## Bacteroides thetaiotaomicron rlmN Probable dual-specificity RNA methyltransferase RlmN [Q89ZK5]

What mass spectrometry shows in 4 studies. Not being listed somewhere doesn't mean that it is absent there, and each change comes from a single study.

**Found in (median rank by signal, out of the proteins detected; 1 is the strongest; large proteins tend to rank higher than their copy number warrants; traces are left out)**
- cultured cells [no. 1200 of 2100 (2 studies, 980 to 1300)]
- cultured cells (Bacteroides thetaiotaomicron with Agathobacter rectalis) [no. 1200 of 2000 (1 study)]

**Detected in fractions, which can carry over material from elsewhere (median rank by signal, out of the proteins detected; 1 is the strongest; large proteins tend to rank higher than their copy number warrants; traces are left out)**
- cultured cells, membranes [no. 830 of 3200 (1 study)]

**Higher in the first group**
- egg-white protein vs glucose as sole carbon source — Bacteroides thetaiotaomicron VPI-5482 cultures in minimal medium — 4.3-fold (n=3)
- mucin vs glucose as sole carbon source — Bacteroides thetaiotaomicron VPI-5482 cultures in minimal medium — 3.9-fold (n=3)
- soy protein vs glucose as sole carbon source — Bacteroides thetaiotaomicron VPI-5482 cultures in minimal medium — 3.7-fold (n=3)
- yeast protein vs glucose as sole carbon source — Bacteroides thetaiotaomicron VPI-5482 cultures in minimal medium — 4.2-fold (n=3)